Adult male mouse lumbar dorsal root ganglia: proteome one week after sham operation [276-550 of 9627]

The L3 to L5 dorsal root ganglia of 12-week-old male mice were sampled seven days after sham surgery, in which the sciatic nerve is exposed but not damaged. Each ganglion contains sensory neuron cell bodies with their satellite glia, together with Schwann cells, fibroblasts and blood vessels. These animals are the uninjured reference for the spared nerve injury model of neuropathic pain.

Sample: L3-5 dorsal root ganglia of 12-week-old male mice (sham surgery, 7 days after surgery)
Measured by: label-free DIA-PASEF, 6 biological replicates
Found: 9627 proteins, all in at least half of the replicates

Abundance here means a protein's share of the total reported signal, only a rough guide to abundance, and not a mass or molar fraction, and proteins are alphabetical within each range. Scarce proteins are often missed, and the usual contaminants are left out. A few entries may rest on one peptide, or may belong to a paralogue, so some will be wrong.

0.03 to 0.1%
symbol,description
Acaa2,"3-ketoacyl-CoA thiolase, mitochondrial"
Acadl,"Long-chain specific acyl-CoA dehydrogenase, mitochondrial"
Acly,ATP-citrate synthase
Acot7,Cytosolic acyl coenzyme A thioester hydrolase
Actn1/Actn4,Alpha-actinin-1
Actn4,Alpha-actinin-4
Actr1a/Actr1b,Alpha-centractin
Adk,Adenosine kinase
Ahcy,Adenosylhomocysteinase
Ahsg,Alpha-2-HS-glycoprotein
Akr1b1,Aldo-keto reductase family 1 member B1
Aldoc,Fructose-bisphosphate aldolase C
Anp32a/Anp32b,Acidic leucine-rich nuclear phosphoprotein 32 family member A
Apod,Apolipoprotein D
Apoe,Apolipoprotein E
Arf5,ADP-ribosylation factor 5
Arl8a/Arl8b,ADP-ribosylation factor-like protein 8A
Atp1a2,Sodium/potassium-transporting ATPase subunit alpha-2
Atp2a2,Sarcoplasmic/endoplasmic reticulum calcium ATPase 2
Atp5f1e,"ATP synthase F(1) complex subunit epsilon, mitochondrial"
Atp5me,"ATP synthase F(0) complex subunit e, mitochondrial"
Atp5mf,"ATP synthase F(0) complex subunit f, mitochondrial"
Atp5pb,"ATP synthase peripheral stalk subunit b, mitochondrial"
Atp5pd,"ATP synthase peripheral stalk subunit d, mitochondrial"
Atp6v0c,V-type proton ATPase 16 kDa proteolipid subunit c
Atp6v1a,V-type proton ATPase catalytic subunit A
Atp6v1b1/Atp6v1b2,"V-type proton ATPase subunit B, kidney isoform"
Atp6v1e1,V-type proton ATPase subunit E 1
Basp1,Brain acid soluble protein 1
Bcam,Basal cell adhesion molecule
Bsg,Basigin
Ca2,Carbonic anhydrase 2
Cad,Multifunctional protein CAD
Cadm4,Cell adhesion molecule 4
Camk2b/Camk2d/Camk2g,Calcium/calmodulin-dependent protein kinase type II subunit beta
Cap1,Adenylyl cyclase-associated protein 1
Capns1,Calpain small subunit 1
Caprin1,Caprin-1
Capzb,F-actin-capping protein subunit beta
Cat,Catalase
Cct2,T-complex protein 1 subunit beta
Cct3,T-complex protein 1 subunit gamma
Cct4,T-complex protein 1 subunit delta
Cct5,T-complex protein 1 subunit epsilon
Cct6a/Cct6b,T-complex protein 1 subunit zeta
Cct7,T-complex protein 1 subunit eta
Cct8,T-complex protein 1 subunit theta
Cdc42,Cell division control protein 42 homolog
Cds2,Phosphatidate cytidylyltransferase 2
Cisd1,CDGSH iron-sulfur domain-containing protein 1
Ckm,Creatine kinase M-type
Ckmt1,"Creatine kinase U-type, mitochondrial"
Col12a1,Collagen alpha-1(XII) chain
Col15a1,Collagen alpha-1(XV) chain
Col28a1,Collagen alpha-1(XXVIII) chain
Col4a1,Collagen alpha-1(IV) chain
Cox5a,"Cytochrome c oxidase subunit 5A, mitochondrial"
Cox6c,Cytochrome c oxidase subunit 6C
Cpne6,Copine-6
Crip2,Cysteine-rich protein 2
Csrp1,Cysteine and glycine-rich protein 1
Ctsb,Cathepsin B
Ctsl,Procathepsin L
D1Pas1/Ddx3x/Ddx3y,Putative ATP-dependent RNA helicase Pl10
Dars1,"Aspartate--tRNA ligase, cytoplasmic"
Ddah1,"N(G),N(G)-dimethylarginine dimethylaminohydrolase 1"
Ddah2,Putative hydrolase DDAH2
Ddost,Dolichyl-diphosphooligosaccharide--protein glycosyltransferase 48 kDa subunit
Ddx17/Ddx5,Probable ATP-dependent RNA helicase DDX17
Ddx39a/Ddx39b,ATP-dependent RNA helicase DDX39A
Dlst,"Dihydrolipoyllysine-residue succinyltransferase component of 2-oxoglutarate dehydrogenase complex, mitochondrial"
Dnm1/Dnm3,Dynamin-1
Dync1h1,Cytoplasmic dynein 1 heavy chain 1
Dync1i2,Cytoplasmic dynein 1 intermediate chain 2
Ehd2,EH domain-containing protein 2
Eif1a/Eif1ax,Eukaryotic translation initiation factor 1A
Eif2s1,Eukaryotic translation initiation factor 2 subunit 1
Eif3c,Eukaryotic translation initiation factor 3 subunit C
Eif4a1/Eif4a2,Eukaryotic initiation factor 4A-I
Eif4a2,Eukaryotic initiation factor 4A-II
Endod1,Endonuclease domain-containing 1 protein
Entpd2,Ectonucleoside triphosphate diphosphohydrolase 2
Epb41l3,Band 4.1-like protein 3
Eprs1,Bifunctional glutamate/proline--tRNA ligase
Esd,S-formylglutathione hydrolase
Etfa,"Electron transfer flavoprotein subunit alpha, mitochondrial"
Etfb,Electron transfer flavoprotein subunit beta
Fabp5,Fatty acid-binding protein 5
Fasn,Fatty acid synthase
Fga,Fibrinogen alpha chain
Fgg,Fibrinogen gamma chain
Fkbp3,Peptidyl-prolyl cis-trans isomerase FKBP3
Flna,Filamin-A
Fmr1/Fxr1/Fxr2,Fragile X messenger ribonucleoprotein 1
Fth1,Ferritin heavy chain
G3bp2,Ras GTPase-activating protein-binding protein 2
Gdi2,Rab GDP dissociation inhibitor beta
Glul,Glutamine synthetase
Gna11/Gna14/Gnaq,Guanine nucleotide-binding protein subunit alpha-11
Gnai2,Guanine nucleotide-binding protein G(i) subunit alpha-2
Gpd1,"Glycerol-3-phosphate dehydrogenase [NAD(+)], cytoplasmic"
Gstm1/Gstm2/Gstm4/…,Glutathione S-transferase Mu 1
Gstp1/Gstp2,Glutathione S-transferase P 1
H2ac20/Hist2h2aa1,Histone H2A type 2-C
H2az1/H2az2,Histone H2A.Z
Hmgcs2,"Hydroxymethylglutaryl-CoA synthase, mitochondrial"
Hnrnpa1,Heterogeneous nuclear ribonucleoprotein A1
Hnrnpd,Heterogeneous nuclear ribonucleoprotein D0
Hnrnpl,Heterogeneous nuclear ribonucleoprotein L
Hnrnpm,Heterogeneous nuclear ribonucleoprotein M
Hpx,Hemopexin
Hspa12a,Heat shock 70 kDa protein 12A
Hspa4,Heat shock 70 kDa protein 4
Hspa9,"Stress-70 protein, mitochondrial"
Hspe1,"10 kDa heat shock protein, mitochondrial"
Iars1,"Isoleucine--tRNA ligase, cytoplasmic"
Idh1,Isocitrate dehydrogenase [NADP] cytoplasmic
Itih5,Inter-alpha-trypsin inhibitor heavy chain H5
Kars1,Lysine--tRNA ligase
Katnal2,Katanin p60 ATPase-containing subunit A-like 2
Kiaa0513,Uncharacterized protein KIAA0513
Kif5b,Kinesin-1 heavy chain
Kpnb1,Importin subunit beta-1
Lama4,Laminin subunit alpha-4
Lamp1,Lysosome-associated membrane glycoprotein 1
Macf1,
Macroh2a1/Macroh2a2,Core histone macro-H2A.1
Macroh2a2,Core histone macro-H2A.2
Mag,Myelin-associated glycoprotein
Maoa,Amine oxidase [flavin-containing] A
Map1a,Microtubule-associated protein 1A
Map4,Microtubule-associated protein 4
Map6,Microtubule-associated protein 6
Mapk1/Mapk3,Mitogen-activated protein kinase 1
Mapk3,Mitogen-activated protein kinase 3
Mif,Macrophage migration inhibitory factor
Mug1,Murinoglobulin-1
Myef2,Myelin expression factor 2
Myh10/Myh9,Myosin-10
Myh11/Myh9,Myosin-11
Myh9,Myosin-9
Myl12b/Myl9,Myosin regulatory light chain 12B
Myl6,Myosin light polypeptide 6
Naca,
Ncam1,Neural cell adhesion molecule 1
Ncl,Nucleolin
Ndufa13,NADH dehydrogenase [ubiquinone] 1 alpha subcomplex subunit 13
Ndufa4,Cytochrome c oxidase subunit NDUFA4
Ndufa8,NADH dehydrogenase [ubiquinone] 1 alpha subcomplex subunit 8
Ndufab1,"Acyl carrier protein, mitochondrial"
Ndufb3,NADH dehydrogenase [ubiquinone] 1 beta subcomplex subunit 3
Ndufs1,"NADH-ubiquinone oxidoreductase 75 kDa subunit, mitochondrial"
Nid2,Nidogen-2
Nme2,Nucleoside diphosphate kinase B
Npm1,Nucleophosmin
Nsf,Vesicle-fusing ATPase
Nup85,Nuclear pore complex protein Nup85
Oat,"Ornithine aminotransferase, mitochondrial"
Ogdh,2-oxoglutarate dehydrogenase complex component E1
Oxct1,"Succinyl-CoA:3-ketoacid coenzyme A transferase 1, mitochondrial"
Pabpc1,Polyadenylate-binding protein 1
Pacs1,Phosphofurin acidic cluster sorting protein 1
Pcbp2/Pcbp3,Poly(rC)-binding protein 2
Pdia4,Protein disulfide-isomerase A4
Pdia6,Protein disulfide-isomerase A6
Pfkl/Pfkp,"ATP-dependent 6-phosphofructokinase, liver type"
Pfkp,"ATP-dependent 6-phosphofructokinase, platelet type"
Pfn1,Profilin-1
Phb1,Prohibitin 1
Phb2,Prohibitin-2
Phgdh,D-3-phosphoglycerate dehydrogenase
Plp1,Myelin proteolipid protein
Ppib,Peptidyl-prolyl cis-trans isomerase B
Prdx3,"Thioredoxin-dependent peroxide reductase, mitochondrial"
Prdx5,"Peroxiredoxin-5, mitochondrial"
Prdx6,Peroxiredoxin-6
Prkcsh,Glucosidase 2 subunit beta
Prxl2a,Peroxiredoxin-like 2A
Psma1,Proteasome subunit alpha type-1
Psma5,Proteasome subunit alpha type-5
Psmb4,Proteasome subunit beta type-4
Psmb5,Proteasome subunit beta type-5
Psmb6,Proteasome subunit beta type-6
Ptges3,Prostaglandin E synthase 3
Rab10,Ras-related protein Rab-10
Rab2a,Ras-related protein Rab-2A
Rab5c,Ras-related protein Rab-5C
Rab7a,Ras-related protein Rab-7a
Rac1/Rac2/Rac3,Ras-related C3 botulinum toxin substrate 1
Ran/Rasl2-9,GTP-binding nuclear protein Ran
Rars1,"Arginine--tRNA ligase, cytoplasmic"
Rpl12,Large ribosomal subunit protein uL11
Rpl13a,Large ribosomal subunit protein uL13
Rpl15,Large ribosomal subunit protein eL15
Rpl18a,Large ribosomal subunit protein eL20
Rpl24,Large ribosomal subunit protein eL24
Rpl27a,Large ribosomal subunit protein uL15
Rpl29,Large ribosomal subunit protein eL29
Rpl30,Large ribosomal subunit protein eL30
Rpl34,Large ribosomal subunit protein eL34
Rpl35,Large ribosomal subunit protein uL29
Rpl35a,Large ribosomal subunit protein eL33
Rpl36a,Large ribosomal subunit protein eL42
Rpl37a,Large ribosomal subunit protein eL43
Rpl9,Large ribosomal subunit protein uL6
Rpn1,Dolichyl-diphosphooligosaccharide--protein glycosyltransferase subunit 1
Rpn2,Dolichyl-diphosphooligosaccharide--protein glycosyltransferase subunit 2
Rps12,Small ribosomal subunit protein eS12
Rps15,Small ribosomal subunit protein uS19
Rps21,Small ribosomal subunit protein eS21
Rps24,Small ribosomal subunit protein eS24
Rps26,Small ribosomal subunit protein eS26
Rps27/Rps27l,Small ribosomal subunit protein eS27
Rps29,Small ribosomal subunit protein uS14
Rps5,Small ribosomal subunit protein uS7
Rpsa,Small ribosomal subunit protein uS2
Rtn3,Reticulon-3
Rtn4,Reticulon-4
Rufy3,Protein RUFY3
S100a10,Protein S100-A10
S100b,Protein S100-B
Sbspon,Somatomedin-B and thrombospondin type-1 domain-containing protein
Sdhb,"Succinate dehydrogenase [ubiquinone] iron-sulfur subunit, mitochondrial"
Sec22b,Vesicle-trafficking protein SEC22b
Septin11/Septin6/Septin8,Septin-11
Septin2,Septin-2
Septin7,Septin-7
Serpina1d,Alpha-1-antitrypsin 1-4
Serpinh1,Serpin H1
Sfpq,"Splicing factor, proline- and glutamine-rich"
Sh3bgrl3,SH3 domain-binding glutamic acid-rich-like protein 3
Skp1,S-phase kinase-associated protein 1
Slc16a1,Monocarboxylate transporter 1
Slc25a1,"Tricarboxylate transport protein, mitochondrial"
Slc25a12,"Electrogenic aspartate/glutamate antiporter SLC25A12, mitochondrial"
Snrpd2,Small nuclear ribonucleoprotein Sm D2
Sod2,"Superoxide dismutase [Mn], mitochondrial"
Srrm1,Serine/arginine repetitive matrix protein 1
Srsf1,Serine/arginine-rich splicing factor 1
St13,Hsc70-interacting protein
Stip1,Stress-induced-phosphoprotein 1
Stmn1/Stmn2,Stathmin
Stmn2,Stathmin-2
Stxbp1,Syntaxin-binding protein 1
Sucla2,"Succinate--CoA ligase [ADP-forming] subunit beta, mitochondrial"
Sumo2/Sumo3,Small ubiquitin-related modifier 2
Tagln2,Transgelin-2
Tcp1,T-complex protein 1 subunit alpha
Tecr,Very-long-chain enoyl-CoA reductase
Thy1,Thy-1 membrane glycoprotein
Tln1,Talin-1
Tmed10,Transmembrane emp24 domain-containing protein 10
Tmed2,Transmembrane emp24 domain-containing protein 2
Tpm1/Tpm2/Tpm3,Tropomyosin alpha-1 chain
Tpm3,Tropomyosin alpha-3 chain
Tpt1,Translationally-controlled tumor protein
Trap1,"Heat shock protein 75 kDa, mitochondrial"
Ttr,Transthyretin
Tubb2b,Tubulin beta-2B chain
Tufm,"Elongation factor Tu, mitochondrial"
Ube2n,Ubiquitin-conjugating enzyme E2 N
Ube2v1/Ube2v2,Ubiquitin-conjugating enzyme E2 variant 1
Uqcrc1,"Cytochrome b-c1 complex subunit 1, mitochondrial"
Uqcrfs1,"Cytochrome b-c1 complex subunit Rieske, mitochondrial"
Vapa/Vapb,Vesicle-associated membrane protein-associated protein A
Vapb,Vesicle-associated membrane protein-associated protein B
Vars1,Valine--tRNA ligase
Vat1,Synaptic vesicle membrane protein VAT-1 homolog
Vat1l,Synaptic vesicle membrane protein VAT-1 homolog-like
Vcl,Vinculin
Vcpip1,Deubiquitinating protein VCPIP1
Vdac2,Non-selective voltage-gated ion channel VDAC2
Vdac3,Non-selective voltage-gated ion channel VDAC3
Vwa5a,von Willebrand factor A domain-containing protein 5A
Ywhaq,14-3-3 protein theta